# BT_0957 Putative transport-related membrane protein, Bacteroides thetaiotaomicron

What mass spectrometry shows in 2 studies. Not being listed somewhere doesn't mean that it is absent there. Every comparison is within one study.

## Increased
  BT1221 (G6PDH) deletion vs wild type [whole cells of Bacteroides thetaiotaomicron VPI-5482]: quantified only in ΔG6PDH (n=6)
  rokA (glucokinase) deletion vs wild type [whole cells of Bacteroides thetaiotaomicron VPI-5482]: quantified only in Δglk (n=5)

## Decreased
  bamH deletion vs wild type [total membrane fraction of Bacteroides thetaiotaomicron VPI-5482 cultured anaerobically in rich medium]: 1.8× (n=3)
  ppGpp0 in rokA deletion vs rokA deletion alone [whole cells of Bacteroides thetaiotaomicron VPI-5482]: 2.8× (n=5)